**PA14_26350 Putative metallo-beta-lactamase family protein in Pseudomonas aeruginosa**

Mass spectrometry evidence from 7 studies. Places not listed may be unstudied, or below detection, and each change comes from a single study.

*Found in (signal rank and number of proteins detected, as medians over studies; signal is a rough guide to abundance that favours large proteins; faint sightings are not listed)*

pellicle biofilm [no. 410 of 1800 (1 study)]
cultured cells [no. 770 of 2600 (6 studies, 420 to 1300)]

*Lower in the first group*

Pseudomonas aeruginosa UCBPP-PA14 cells in MOPS minimal medium; nutrient-replete growth vs 48 h nitrogen starvation: 6.2x (n=4)
Pseudomonas aeruginosa PA14 liquid cultures; 3 h vs 1 h of growth: 2.4x (n=4)